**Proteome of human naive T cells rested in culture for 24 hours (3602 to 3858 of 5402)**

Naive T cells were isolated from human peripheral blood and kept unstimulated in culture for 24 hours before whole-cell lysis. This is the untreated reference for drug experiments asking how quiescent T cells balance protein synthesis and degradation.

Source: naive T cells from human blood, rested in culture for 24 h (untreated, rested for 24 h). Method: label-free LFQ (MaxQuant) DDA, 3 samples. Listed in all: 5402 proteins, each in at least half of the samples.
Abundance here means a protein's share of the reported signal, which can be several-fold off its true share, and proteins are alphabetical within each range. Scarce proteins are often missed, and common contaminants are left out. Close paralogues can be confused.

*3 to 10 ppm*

| gene name | name |
| --- | --- |
| ABAT | 4-aminobutyrate aminotransferase, mitochondrial |
| ABHD11 | sn-1-specific diacylglycerol lipase ABHD11 |
| ABHD16A | Phosphatidylserine lipase ABHD16A |
| ACSF2 | Medium-chain acyl-CoA ligase ACSF2, mitochondrial |
| ACSS2 | Acetyl-coenzyme A synthetase, cytoplasmic |
| AGPAT5 | 1-acyl-sn-glycerol-3-phosphate acyltransferase epsilon |
| AKAP11 | A-kinase anchor protein 11 |
| ALG10/ALG10B | Dol-P-Glc:Glc(2)Man(9)GlcNAc(2)-PP-Dol alpha-1,2-glucosyltransferase |
| ALG2 | Alpha-1,3/1,6-mannosyltransferase ALG2 |
| ANAPC1 | Anaphase-promoting complex subunit 1 |
| ANGEL2 | Protein angel homolog 2 |
| ANKZF1 | tRNA endonuclease ANKZF1 |
| ARIH2 | E3 ubiquitin-protein ligase ARIH2 |
| ARPP19 | cAMP-regulated phosphoprotein 19 |
| ARR3 | Arrestin-C |
| ASDURF | ASNSD1 upstream open reading frame protein |
| ASMTL | Probable bifunctional dTTP/UTP pyrophosphatase/methyltransferase protein |
| ATF2 | Cyclic AMP-dependent transcription factor ATF-2 |
| ATP1A2 | Sodium/potassium-transporting ATPase subunit alpha-2 |
| ATP6V1F | V-type proton ATPase subunit F |
| BAK1 | Bcl-2 homologous antagonist/killer |
| BAZ1A | Bromodomain adjacent to zinc finger domain protein 1A |
| BORCS5 | BLOC-1-related complex subunit 5 |
| BRMS1 | Breast cancer metastasis-suppressor 1 |
| C15orf40 | UPF0235 protein C15orf40 |
| C16orf54 | Transmembrane protein C16orf54 |
| C1orf174 | UPF0688 protein C1orf174 |
| C1QA | Complement C1q subcomponent subunit A |
| C4BPB | C4b-binding protein beta chain |
| C8orf82 | UPF0598 protein C8orf82 |
| CAAP1 | Caspase activity and apoptosis inhibitor 1 |
| CABIN1 | Calcineurin-binding protein cabin-1 |
| CALCOCO2 | Calcium-binding and coiled-coil domain-containing protein 2 |
| CARD16 | Caspase recruitment domain-containing protein 16 |
| CARD19 | Caspase recruitment domain-containing protein 19 |
| CCDC86 | Coiled-coil domain-containing protein 86 |
| CCDC88C | Protein Daple |
| CCDC91 | Coiled-coil domain-containing protein 91 |
| CCNH | Cyclin-H |
| CDK13 | Cyclin-dependent kinase 13 |
| CDK6 | Cyclin-dependent kinase 6 |
| CENPB | Major centromere autoantigen B |
| CEP170 | Centrosomal protein of 170 kDa |
| CHCHD6 | MICOS complex subunit MIC25 |
| CHD1L | Chromodomain-helicase-DNA-binding protein 1-like |
| CHD8 | Chromodomain-helicase-DNA-binding protein 8 |
| CHMP6 | Charged multivesicular body protein 6 |
| CISD3 | CDGSH iron-sulfur domain-containing protein 3, mitochondrial |
| CKAP4 | Cytoskeleton-associated protein 4 |
| CLASP1 | CLIP-associating protein 1 |
| CMC2 | COX assembly mitochondrial protein 2 homolog |
| CNPY4 | Protein canopy homolog 4 |
| COX17 | Cytochrome c oxidase copper chaperone |
| CPB2 | Carboxypeptidase B2 |
| CRIP2 | Cysteine-rich protein 2 |
| DCAKD | Dephospho-CoA kinase domain-containing protein |
| DDX20 | Probable ATP-dependent RNA helicase DDX20 |
| DDX51 | ATP-dependent RNA helicase DDX51 |
| DDX52 | Probable ATP-dependent RNA helicase DDX52 |
| DENND10/DENND10P1 | DENN domain-containing protein 10 |
| DERL1 | Derlin-1 |
| DFFB | DNA fragmentation factor subunit beta |
| DHRS1 | Dehydrogenase/reductase SDR family member 1 |
| DHX29 | ATP-dependent RNA helicase DHX29 |
| DNAJB2 | DnaJ homolog subfamily B member 2 |
| DTNBP1 | Dysbindin |
| DUSP3 | Dual specificity protein phosphatase 3 |
| DYNLL1 | Dynein light chain 1, cytoplasmic |
| ELOF1 | Transcription elongation factor 1 homolog |
| ERCC2 | General transcription and DNA repair factor IIH helicase subunit XPD |
| ERCC3 | General transcription and DNA repair factor IIH helicase/translocase subunit XPB |
| ERCC4 | DNA repair endonuclease XPF |
| ESF1 | ESF1 homolog |
| EXOC5 | Exocyst complex component 5 |
| FCHSD1 | F-BAR and double SH3 domains protein 1 |
| FXR2 | RNA-binding protein FXR2 |
| GABPB1 | GA-binding protein subunit beta-1 |
| GAMT | Guanidinoacetate N-methyltransferase |
| GIMAP2 | GTPase IMAP family member 2 |
| GTF2H2C | General transcription factor IIH subunit 2-like protein |
| GTF3C1 | General transcription factor 3C polypeptide 1 |
| H2AX | Histone H2AX |
| H2BC26 | Histone H2B type 3-B |
| HAT1 | Histone acetyltransferase type B catalytic subunit |
| HDAC7 | Histone deacetylase 7 |
| HIRIP3 | HIRA-interacting protein 3 |
| HIVEP2 | Transcription factor HIVEP2 |
| HLA-F | HLA class I histocompatibility antigen, alpha chain F |
| HMG20A | High mobility group protein 20A |
| HRG | Histidine-rich glycoprotein |
| IGKV3-15 | Immunoglobulin kappa variable 3-15 |
| IGKV4-1 | Immunoglobulin kappa variable 4-1 |
| IGSF8 | Immunoglobulin superfamily member 8 |
| INIP | SOSS complex subunit C |
| INTS11 | Integrator complex subunit 11 |
| INTS6 | Integrator complex subunit 6 |
| IRF9 | Interferon regulatory factor 9 |
| JADE2 | E3 ubiquitin-protein ligase Jade-2 |
| JAGN1 | Protein jagunal homolog 1 |
| KCTD12 | BTB/POZ domain-containing protein KCTD12 |
| KHDC4 | KH homology domain-containing protein 4 |
| KIF3B | Kinesin-like protein KIF3B |
| KMT2D | Histone-lysine N-methyltransferase 2D |
| L3MBTL3 | Lethal(3)malignant brain tumor-like protein 3 |
| LAMP2 | Lysosome-associated membrane glycoprotein 2 |
| LCAT | Phosphatidylcholine-sterol acyltransferase |
| LGALS8 | Galectin-8 |
| LLGL1 | Lethal(2) giant larvae protein homolog 1 |
| LY9 | T-lymphocyte surface antigen Ly-9 |
| MACROD1 | ADP-ribose glycohydrolase MACROD1 |
| MAPK9 | Mitogen-activated protein kinase 9 |
| MAST3 | Microtubule-associated serine/threonine-protein kinase 3 |
| MCM3AP | Germinal-center associated nuclear protein |
| MCM4 | DNA replication licensing factor MCM4 |
| MCM7 | DNA replication licensing factor MCM7 |
| MEAF6 | Chromatin modification-related protein MEAF6 |
| MED12 | Mediator of RNA polymerase II transcription subunit 12 |
| MED14 | Mediator of RNA polymerase II transcription subunit 14 |
| MEMO1 | Protein MEMO1 |
| MFF | Mitochondrial fission factor |
| MORC2 | ATPase MORC2 |
| MPP1 | 55 kDa erythrocyte membrane protein |
| MRPL17 | Large ribosomal subunit protein bL17m |
| MRPL20 | Large ribosomal subunit protein bL20m |
| MRPL21 | Large ribosomal subunit protein bL21m |
| MRPL23 | Large ribosomal subunit protein uL23m |
| MRPS10 | Small ribosomal subunit protein uS10m |
| MRPS2 | Small ribosomal subunit protein uS2m |
| MRPS35 | Small ribosomal subunit protein mS35 |
| MRPS5 | Small ribosomal subunit protein uS5m |
| MSH3 | DNA mismatch repair protein Msh3 |
| MT-CO3 | Cytochrome c oxidase subunit 3 |
| MTHFSD | Methenyltetrahydrofolate synthase domain-containing protein |
| MTMR6 | Phosphatidylinositol-3,5-bisphosphate 3-phosphatase MTMR6 |
| NAA35 | N-alpha-acetyltransferase 35, NatC auxiliary subunit |
| NAGA | Alpha-N-acetylgalactosaminidase |
| NCLN | BOS complex subunit NCLN |
| NCOA7 | Nuclear receptor coactivator 7 |
| NDUFC1 | NADH dehydrogenase [ubiquinone] 1 subunit C1, mitochondrial |
| NEMF | Ribosome quality control complex subunit NEMF |
| NFRKB | Nuclear factor related to kappa-B-binding protein |
| NKAP | NF-kappa-B-activating protein |
| NMD3 | 60S ribosomal export protein NMD3 |
| NMNAT1 | Nicotinamide/nicotinic acid mononucleotide adenylyltransferase 1 |
| NPEPL1 | Probable aminopeptidase NPEPL1 |
| NSA2 | Ribosome biogenesis protein NSA2 homolog |
| NSD3 | Histone-lysine N-methyltransferase NSD3 |
| NSDHL | Sterol-4-alpha-carboxylate 3-dehydrogenase, decarboxylating |
| NUDT16 | U8 snoRNA-decapping enzyme |
| ODF2 | Outer dense fiber protein 2 |
| ORM2 | Alpha-1-acid glycoprotein 2 |
| PALS2 | Protein PALS2 |
| PCBD2 | Pterin-4-alpha-carbinolamine dehydratase 2 |
| PDXP | Chronophin |
| PELO | Protein pelota homolog |
| PEX6 | Peroxisomal ATPase PEX6 |
| PHC2 | Polyhomeotic-like protein 2 |
| PHF23 | PHD finger protein 23 |
| PHKA2 | Phosphorylase b kinase regulatory subunit alpha, liver isoform |
| PHRF1 | PHD and RING finger domain-containing protein 1 |
| PLEKHF2 | Pleckstrin homology domain-containing family F member 2 |
| PLP2 | Proteolipid protein 2 |
| PMF1 | Polyamine-modulated factor 1 |
| POLD2 | DNA polymerase delta subunit 2 |
| POLR2F | DNA-directed RNA polymerases I, II, and III subunit RPABC2 |
| POM121C | Nuclear envelope pore membrane protein POM 121C |
| PPP1R10 | Serine/threonine-protein phosphatase 1 regulatory subunit 10 |
| PPP1R12C | Protein phosphatase 1 regulatory subunit 12C |
| PPP1R9B | Neurabin-2 |
| PPTC7 | Protein phosphatase PTC7 homolog |
| PSMB7 | Proteasome subunit beta type-7 |
| PSMG2 | Proteasome assembly chaperone 2 |
| PSMG3 | Proteasome assembly chaperone 3 |
| PSPH | Phosphoserine phosphatase |
| PTGR3 | Prostaglandin reductase 3 |
| PTPRA | Receptor-type tyrosine-protein phosphatase alpha |
| RAB4B | Ras-related protein Rab-4B |
| RABGEF1 | Rab5 GDP/GTP exchange factor |
| RABL3 | Rab-like protein 3 |
| RANGRF | Ran guanine nucleotide release factor |
| RASA1 | Ras GTPase-activating protein 1 |
| RCOR3 | REST corepressor 3 |
| RGPD3 | RanBP2-like and GRIP domain-containing protein 3 |
| RIMOC1 | RAB7A-interacting MON1-CCZ1 complex subunit 1 |
| RPF1 | Ribosome production factor 1 |
| RPP38 | Ribonuclease P protein subunit p38 |
| RPP40 | Ribonuclease P protein subunit p40 |
| RRBP1 | Ribosome-binding protein 1 |
| RSBN1L | Lysine-specific demethylase RSBN1L |
| RWDD1 | RWD domain-containing protein 1 |
| SAMD9L | Sterile alpha motif domain-containing protein 9-like |
| SCYL2 | SCY1-like protein 2 |
| SDHC | Succinate dehydrogenase cytochrome b560 subunit, mitochondrial |
| SEC24A | Protein transport protein Sec24A |
| SENP1 | Sentrin-specific protease 1 |
| SERPINA6 | Corticosteroid-binding globulin |
| SERPINH1 | Serpin H1 |
| SETMAR | Histone-lysine N-methyltransferase SETMAR |
| SGPL1 | Sphingosine-1-phosphate lyase 1 |
| SHBG | Sex hormone-binding globulin |
| SLC12A6 | Solute carrier family 12 member 6 |
| SLC7A5 | Large neutral amino acids transporter small subunit 1 |
| SNX17 | Sorting nexin-17 |
| SNX18 | Sorting nexin-18 |
| SORBS3 | Vinexin |
| SP2 | Transcription factor Sp2 |
| SPART | Spartin |
| SPG21 | Maspardin |
| SPIN1 | Spindlin-1 |
| SSBP3 | Single-stranded DNA-binding protein 3 |
| STAM2 | Signal transducing adapter molecule 2 |
| STK38L | Serine/threonine-protein kinase 38-like |
| STX17 | Syntaxin-17 |
| STX8 | Syntaxin-8 |
| SUGP1 | SURP and G-patch domain-containing protein 1 |
| SUN1 | SUN domain-containing protein 1 |
| SURF2 | Surfeit locus protein 2 |
| SYAP1 | Synapse-associated protein 1 |
| SYPL1 | Synaptophysin like 1 |
| TAF10 | Transcription initiation factor TFIID subunit 10 |
| TARS3 | Threonine--tRNA ligase 2, cytoplasmic |
| TASOR2 | Protein TASOR 2 |
| TASP1 | Threonine aspartase 1 |
| TBRG4 | FAST kinase domain-containing protein 4 |
| TCF20 | Transcription factor 20 |
| TIGAR | Fructose-2,6-bisphosphatase TIGAR |
| TM9SF4 | Transmembrane 9 superfamily member 4 |
| TMEM214 | Transmembrane protein 214 |
| TMEM245 | Transmembrane protein 245 |
| TMOD2 | Tropomodulin-2 |
| TOMM5 | Mitochondrial import receptor subunit TOM5 homolog |
| TPK1 | Thiamine pyrophosphokinase 1 |
| TRAC | T cell receptor alpha chain constant |
| TRAPPC12 | Trafficking protein particle complex subunit 12 |
| TRAPPC2/TRAPPC2B | Trafficking protein particle complex subunit 2 |
| TREX1 | Three-prime repair exonuclease 1 |
| TRUB1 | Pseudouridylate synthase TRUB1 |
| TUBB4A | Tubulin beta-4A chain |
| UBA52/UBB | Ubiquitin-ribosomal protein eL40 fusion protein |
| UBE2E1 | Ubiquitin-conjugating enzyme E2 E1 |
| UBE2R2 | Ubiquitin-conjugating enzyme E2 R2 |
| UBP1 | Upstream-binding protein 1 |
| UFSP2 | Ufm1-specific protease 2 |
| URB1 | Nucleolar pre-ribosomal-associated protein 1 |
| USP8 | Ubiquitin carboxyl-terminal hydrolase 8 |
| UTP3 | Something about silencing protein 10 |
| VPS13A | Intermembrane lipid transfer protein VPS13A |
| VPS37B | Vacuolar protein sorting-associated protein 37B |
| VPS72 | Vacuolar protein sorting-associated protein 72 homolog |
| WDR13 | WD repeat-containing protein 13 |
| WDR55 | WD repeat-containing protein 55 |
| WDR59 | GATOR2 complex protein WDR59 |
| WIZ | WIZ zinc finger |
| XRCC4 | DNA repair protein XRCC4 |
| ZBTB17 | Zinc finger and BTB domain-containing protein 17 |
| ZFAND1 | AN1-type zinc finger protein 1 |
| ZW10 | Centromere/kinetochore protein zw10 homolog |